## DG 15:0_16:1

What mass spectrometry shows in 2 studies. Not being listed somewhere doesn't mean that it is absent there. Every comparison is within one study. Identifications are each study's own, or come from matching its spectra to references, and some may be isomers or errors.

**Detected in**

head (Drosophila melanogaster); 1 study
ear skin (Mus musculus); 1 study
white adipose tissue (Mus musculus); 1 study